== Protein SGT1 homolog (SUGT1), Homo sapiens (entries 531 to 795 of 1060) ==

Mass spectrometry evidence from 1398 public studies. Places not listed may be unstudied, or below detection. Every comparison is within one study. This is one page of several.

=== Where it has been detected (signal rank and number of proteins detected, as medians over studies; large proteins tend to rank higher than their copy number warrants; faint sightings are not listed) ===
• H4 neuroglioma cells: #1100 of 3500 (1 study)
• OE33 cells: #1300 of 4600 (2 studies, 1100 to 1500)
• umbilical cord blood: #900 of 2200 (1 study)
• pancreatic tumor: #1400 of 5100 (4 studies, 980 to 1900)
• sperm: #980 of 2600 (9 studies, middle half 640 to 1100)
• glioblastoma tumor: #1100 of 3100 (1 study)
• A549-hACE2 cells (Homo sapiens with Severe acute respiratory syndrome coronavirus 2): #1600 of 6700 (1 study)
• A549-hACE2 cells: #1600 of 6700 (1 study)
• PC-3 cells: #1500 of 5800 (10 studies, middle half 1200 to 1500)
• OSU-CLL cells: #570 of 840 (1 study)
• 22Rv1 cells: #1400 of 5100 (9 studies, middle half 1100 to 1500)
• temporal lobe: #1200 of 3800 (1 study)
• KCNR cells: #1800 of 8700 (1 study)
• cardiac fibroblasts: #1100 of 3200 (2 studies, 1100 to 1200)
• T47D cells: #1300 of 4300 (8 studies, middle half 1100 to 1400)
• kidney tubulointerstitium: #1600 of 6800 (1 study)
• cortical neurons: #920 of 2200 (1 study)
• left ventricle: #1400 of 5000 (5 studies, 1200 to 2200)
• pancreatic tumor epithelium: #1100 of 3200 (1 study)
• OMM2.5 cells: #1200 of 3400 (1 study)
• frontal lobe: #1100 of 3000 (1 study)
• QH cells: #1200 of 3500 (1 study)
• A431/CCKBR cells: #1200 of 3500 (1 study)
• synovial membrane: #1700 of 7000 (1 study)
• A549 cells (Homo sapiens with Influenza B virus): #1500 of 5300 (1 study)
• NCI-H1650 cells: #1200 of 3300 (1 study)
• H460 cells: #1400 of 4800 (2 studies, 1100 to 1600)
• peripheral blood AML blasts: #1500 of 5500 (1 study)
• naive T cells: #1500 of 5400 (1 study)
• colon mucosa: #1200 of 3700 (4 studies, 1100 to 1400)
• MDA-MB-435 cells: #910 of 2000 (1 study)
• pancreatic β-like cell spheroids: #990 of 2400 (1 study)
• Merkel cell carcinoma xenograft tumor (Homo sapiens with Mus musculus): #2100 of 11000 (1 study)
• SK-BR-3 cells: #1500 of 5600 (3 studies, 760 to 3000)
• MKN cells: #960 of 2200 (1 study)
• cardiac organoids: #1500 of 5200 (2 studies, 1400 to 1600)
• intermediate monocytes: #1300 of 4100 (1 study)
• SK-MEL-2 cells: #1700 of 6600 (1 study)
• bone marrow stromal stem cells: #1200 of 3700 (1 study)
• NCI-H23 cells: #1600 of 6100 (2 studies)
• esophagus: #1400 of 4600 (4 studies, 710 to 2100)
• amygdala: #860 of 1700 (1 study)
• blood: #640 of 950 (1 study)
• imBMEP-A cells: #1200 of 3500 (1 study)
• sensorimotor cortex: #1200 of 3200 (1 study)
• H1944 cells: #1100 of 2700 (1 study)
• maternal-fetal contact region: #730 of 1200 (1 study)
• monocyte-derived macrophages: #1600 of 5700 (7 studies, 1100 to 2000)
• OV81.2 cells: #1800 of 7200 (1 study)
• NCI-H1975 cells: #1600 of 5500 (2 studies, 1300 to 1800)
• frontal cortex: #1300 of 3500 (6 studies, 950 to 1700)
• transplanted colon organoids: #1500 of 4700 (1 study)
• HMC3 cells: #1900 of 8100 (2 studies, 890 to 3000)
• middle temporal gyrus: #1200 of 3200 (1 study)
• articular chondrocytes: #1800 of 7200 (1 study)
• JJN-3 cells: #2000 of 8400 (1 study)
• iPSC-derived neural stem cells: #830 of 1500 (1 study)
• brain: #1500 of 4700 (5 studies, 1000 to 2400)
• UMRC-2 cells: #1100 of 2400 (1 study)
• limbal epithelial stem cells: #1400 of 4100 (1 study)
• EA.hy926 cells: #1900 of 7900 (2 studies, 1500 to 2400)
• kidney: #1300 of 3600 (6 studies, 1200 to 2200)
• fibroblastic foci: #1100 of 2700 (1 study)
• iPSC-derived podocytes: #1300 of 3400 (1 study)
• iPSC-derived neural stem cells (Homo sapiens with Dengue virus): #840 of 1500 (1 study)
• organotypic epidermis: #1800 of 6700 (1 study)
• paraganglioma: #1300 of 3500 (1 study)
• NLF cells: #1300 of 3600 (1 study)
• synovial fibroblasts: #1400 of 4100 (2 studies, 1300 to 1500)
• U-87 MG cells: #1900 of 7400 (3 studies, 1400 to 3800)
• liver spheroids: #1700 of 5900 (1 study)
• MKL-1 cells (Homo sapiens with Merkel cell polyomavirus): #1400 of 3900 (1 study)
• iPSC-derived neural stem cells (Homo sapiens with Zika virus): #850 of 1500 (1 study)
• lung adenocarcinoma cells: #1900 of 7100 (2 studies, 790 to 2900)
• pancreatic islets: #1500 of 4700 (3 studies, 1500 to 2400)
• exocrine pancreas parenchyma: #1700 of 5900 (1 study)
• ECRF24 cells: #1300 of 3300 (1 study)
• olfactory neuroepithelial cells: #1200 of 2900 (1 study)
• thyroid gland: #1400 of 4000 (3 studies, 740 to 1700)
• MCF7-TR cells: #1300 of 3100 (1 study)
• jejunal enteroids: #1800 of 6700 (1 study)
• UPMD2 cells: #1300 of 3200 (1 study)
• triple-negative breast cancer cells: #1100 of 2300 (1 study)
• HFF-1 cells (Homo sapiens with Monkeypox virus): #1200 of 3000 (1 study)
• parietal cortex: #1400 of 3700 (1 study)
• MM.1S cells: #1700 of 5600 (8 studies, middle half 1400 to 2100)
• foreskin fibroblasts: #1200 of 3000 (3 studies, 910 to 1300)
• ovarian carcinoma: #1500 of 4400 (1 study)
• CHLA-266 cells: #1200 of 2700 (1 study)
• skin tumor: #1800 of 6500 (1 study)
• LGG275 astrocytoma cells: #1700 of 5300 (1 study)
• macrophages: #1400 of 3900 (1 study)
• endometrium: #1400 of 4000 (1 study)
• podocytes: #1200 of 2700 (2 studies)
• A431 cells: #1800 of 6200 (4 studies, 480 to 2200)
• oral squamous cell carcinoma: #1600 of 4600 (1 study)
• metastatic tumor: #1100 of 2100 (1 study)
• HSC-6 cells: #1300 of 3200 (1 study)
• DKFZ-BT66 cells: #1800 of 5700 (1 study)
• cerebellum: #1400 of 3700 (5 studies, 960 to 1500)
• Burkitt lymphoma tumor: #1600 of 4900 (1 study)
• colon: #1500 of 4400 (7 studies, 710 to 1800)
• chronic lymphocytic leukemia cells: #1400 of 3800 (3 studies, 1200 to 1800)
• neutrophils: #1300 of 2900 (5 studies, 1100 to 1500)
• Huh7 cells (Homo sapiens with Dengue virus): #1000 of 1800 (1 study)
• fibroblasts (Homo sapiens with Human betaherpesvirus 5): #1900 of 6900 (1 study)
• adipocytes: #1400 of 3700 (2 studies, 1100 to 1700)
• CD34+ bone marrow cells: #1500 of 4100 (1 study)
• HFE cells: #960 of 1700 (1 study)
• left atrial appendage: #1100 of 2200 (1 study)
• anterior lens capsule: #1700 of 5500 (1 study)
• CFPAC-1 cells: #1100 of 2200 (2 studies)
• cytotrophoblast progenitor cells: #1300 of 2900 (1 study)
• astrocytes (Homo sapiens with Severe acute respiratory syndrome coronavirus 2): #1800 of 5600 (1 study)
• urinary bladder: #1300 of 3100 (2 studies, 1000 to 1600)
• liver: #1700 of 4800 (17 studies, middle half 1400 to 1900)
• NUGC cells: #1100 of 2200 (1 study)
• bone marrow: #1500 of 3800 (2 studies, 1200 to 1700)
• monocytes: #1300 of 2900 (4 studies, 1000 to 1600)
• iPSC-derived macrophages: #1600 of 4500 (4 studies, 1200 to 2300)
• jejunal enterocytes: #1900 of 6200 (1 study)
• VCaP cells: #1900 of 6300 (2 studies, 1600 to 2300)
• alveolar type 2 epithelial cells: #1200 of 2600 (1 study)
• craniopharyngioma: #1500 of 3600 (1 study)
• colon submucosa/wall: #1300 of 3000 (1 study)
• Purkinje cells: #1400 of 3400 (1 study)
• rectal cancer: #1500 of 4000 (1 study)
• occipital cortex: #1500 of 3800 (1 study)
• EBC-1 cells: #1700 of 5000 (2 studies, 1400 to 2100)
• ascending colon: #1200 of 2300 (1 study)
• OCI-AML3 cells: #1600 of 4300 (3 studies, 1300 to 1800)
• astrocytes (Homo sapiens with Human immunodeficiency virus 1 with Severe acute respiratory syndrome coronavirus 2): #1800 of 5600 (1 study)
• gingival crevicular fluid (Homo sapiens with microbial community): #1200 of 2500 (1 study)
• MDA-MB-436 cells: #1000 of 1600 (1 study)
• MKN45 cells: #1200 of 2400 (1 study)
• medulla oblongata: #1300 of 2900 (1 study)
• 451Lu cells: #1600 of 4000 (1 study)
• HFE145 cells: #1200 of 2400 (1 study)
• ileum: #1500 of 3500 (1 study)
• high-grade glioma: #1500 of 3500 (2 studies, 1100 to 1900)
• astrocytes: #1600 of 4000 (3 studies, 850 to 1600)
• lung tumor: #1700 of 4700 (5 studies, 840 to 1900)
• epithelial cells: #1400 of 2900 (1 study)
• cerebellar cortex: #980 of 1500 (1 study)
• hepatic stellate cells: #2000 of 6400 (1 study)
• brown adipocytes: #1400 of 3100 (1 study)
• prostate: #1800 of 4700 (2 studies, 1700 to 1800)
• regulatory T cells: #1400 of 3100 (1 study)
• ocular surface: #1000 of 1600 (1 study)
• iPSC-derived astrocytes: #2100 of 6800 (4 studies, 900 to 4400)
• CD8+ T cell clones: #1400 of 2800 (1 study)
• CD8+ T cells: #1300 of 2600 (3 studies, 1200 to 1400)
• monocyte-derived dendritic cells: #1200 of 2100 (1 study)
• SCC-25 cells: #1500 of 3300 (1 study)
• BJ fibroblasts: #1300 of 2500 (1 study)
• tear fluid: #1300 of 2700 (4 studies, 1200 to 1600)
• alveoli: #970 of 1400 (1 study)
• semen: #1100 of 1800 (1 study)
• hepatocyte-like cells: #1500 of 3300 (1 study)
• vertebra: #2000 of 5700 (1 study)
• mitral valve: #1400 of 3000 (1 study)
• UPMM2 cells: #1400 of 3000 (1 study)
• LNCaP-abl cells: #1100 of 1900 (1 study)
• stratum corneum: #1600 of 3500 (1 study)
• esophageal epithelium: #1300 of 2500 (1 study)
• SK-HEP-1 cells: #1600 of 3600 (1 study)
• anus: #1300 of 2600 (1 study)
• tonsil: #1900 of 5000 (1 study)
• sputum: #1200 of 2200 (2 studies, 1200 to 1300)
• kidney cortex: #1800 of 4600 (2 studies, 1700 to 2000)
• ovary: #1600 of 3600 (2 studies, 1200 to 2000)
• bronchoalveolar lavage fluid: #1200 of 2000 (3 studies, 930 to 1400)
• breast cell lines: #1300 of 2300 (1 study)
• skeletal muscle myotubes: #1600 of 3400 (2 studies, 1400 to 1700)
• aortic valve: #1700 of 3800 (1 study)
• 2102Ep cells: #1500 of 3200 (1 study)
• blood platelets: #1400 of 2600 (4 studies, 970 to 1600)
• exocrine pancreas: #2100 of 5800 (2 studies, 2000 to 2100)
• KMS-34 cells: #1800 of 4700 (1 study)
• PL45 cells: #1300 of 2500 (1 study)
• skin organoid epidermis: #2300 of 7100 (1 study)
• cardiac microtissue: #1600 of 3300 (1 study)
• hepatocyte spheroids: #1500 of 3200 (3 studies, 1500 to 1600)
• D283 Med cells: #2700 of 9600 (1 study)
• CD4+CCR6+ T cells: #1900 of 5000 (1 study)
• epithelium overlying fibroblastic foci: #1400 of 2500 (1 study)
• jejunal mucosa: #2200 of 6400 (1 study)
• pancreatic ductal adenocarcinoma xenograft (Homo sapiens with Mus musculus): #1400 of 2800 (1 study)
• myotubes: #1400 of 2500 (3 studies, 1100 to 1600)
• lung: #1600 of 3400 (7 studies, 1400 to 2900)
• blood neutrophils: #1700 of 4000 (7 studies, 1300 to 1900)
• choroid plexus organoids: #2200 of 6300 (1 study)
• amniotic fluid cells: #1400 of 2700 (1 study)
• HepaRG cells: #1400 of 2400 (1 study)
• HFF cells infected with parasites (Toxoplasma gondii with Homo sapiens): #1800 of 4000 (1 study)
• left ventricle myocardium: #1400 of 2700 (1 study)
• conventional CD4+ T cells: #1500 of 3000 (1 study)
• skin: #1700 of 3600 (8 studies, middle half 1400 to 1800)
• 3D bone model: #1600 of 3300 (1 study)
• pancreas: #1900 of 4500 (5 studies, 1500 to 2500)
• meninges: #1400 of 2400 (1 study)
• right ventricle myocardium: #1400 of 2600 (1 study)
• diffuse intrinsic pontine glioma cells: #1400 of 2600 (1 study)
• glioblastoma stem cells: #1600 of 3400 (1 study)
• olfactory mucosa: #1600 of 3300 (1 study)
• NIH:OVCAR-3 cells: #2000 of 4900 (1 study)
• induced hepatocytes: #2200 of 5900 (1 study)
• infrarenal aorta: #1400 of 2300 (1 study)
• CaOV3 cells: #2000 of 5000 (1 study)
• skull: #2100 of 5100 (1 study)
• pancreatic tumor stroma: #1300 of 1900 (1 study)
• A549 cells (Homo sapiens with Human adenovirus C serotype 5): #2200 of 5600 (1 study)
• heart: #1900 of 4200 (3 studies, 1300 to 2300)
• LNCaP AI cells: #2400 of 6700 (1 study)
• tumor interstitial fluid: #1400 of 2200 (1 study)
• HSMM-C3 cells: #1900 of 4100 (1 study)
• HPDE cells: #1500 of 2500 (1 study)
• temporal artery: #1900 of 4200 (1 study)
• hepatocytes: #1900 of 4100 (7 studies, 1600 to 2800)
• circulating osteoprogenitor cells: #1600 of 2900 (1 study)
• CuFi-5 cells: #1800 of 3700 (1 study)
• iPSC-derived cardioids: #2000 of 4600 (1 study)
• pelvis: #2200 of 5400 (1 study)
• iris: #1600 of 2800 (1 study)
• OVSAHO cells: #2100 of 5000 (1 study)
• HK-2 cells: #2100 of 4600 (2 studies, 2000 to 2100)
• adrenal medulla: #1500 of 2400 (1 study)
• monocytes (Homo sapiens with Zika virus): #1600 of 2800 (1 study)
• CD3+ T cells: #1700 of 3100 (1 study)
• appendix: #1400 of 2000 (1 study)
• WM-266-4 cells: #1500 of 2500 (1 study)
• adrenal gland: #2500 of 6300 (3 studies, 2000 to 3700)
• meningioma: #1500 of 2100 (1 study)
• patient-derived tumoroids: #2600 of 6600 (1 study)
• skeletal muscle: #1800 of 3100 (8 studies, middle half 1600 to 2100)
• interventricular septum: #2400 of 5400 (1 study)
• breast tumor: #2100 of 4400 (6 studies, 800 to 3000)
• telencephalic organoids: #2500 of 5900 (1 study)
• cultured adipocytes: #2500 of 6000 (1 study)
• SCaBER cells: #2400 of 5400 (1 study)
• UPMM3 cells: #1900 of 3200 (1 study)
• carotid atherosclerotic plaque: #2200 of 4400 (1 study)
• epidermis: #1700 of 2600 (1 study)
• glioma stem cells: #3100 of 8500 (2 studies, 2800 to 3400)
• SF188 cells: #1800 of 2800 (1 study)
• MDA-MB-231-LM2 cells: #2500 of 5600 (1 study)
• myocardium: #1800 of 2800 (1 study)
• NCI-H929 cells: #3200 of 8500 (1 study)
• H1792 cells: #1900 of 2900 (1 study)
• H1975 cells: #1900 of 3000 (1 study)
• proximal tubular epithelial cells: #2800 of 6400 (1 study)
• PC-3 and PC-3M cells: #1800 of 2600 (1 study)
• LNCaP cells: #2800 of 6100 (6 studies, 1700 to 4100)
• occipital artery: #2400 of 4200 (1 study)
• pancreatic stroma: #2700 of 5300 (1 study)
• glioblastoma primary cells: #2100 of 3200 (1 study)
• thoracic aorta: #3000 of 6800 (1 study)
• N/TERT-1 keratinocytes: #3000 of 6900 (1 study)
• H4 cells: #2600 of 5100 (1 study)
• B cells: #2000 of 2900 (3 studies, 1100 to 2200)
• right atrial appendage: #2400 of 3900 (1 study)
• RH36 cells: #2500 of 4300 (1 study)
• C3A cells: #2300 of 3400 (1 study)
• entorhinal cortex: #2800 of 4800 (1 study)
• CA1 region of hippocampus: #3000 of 5300 (1 study)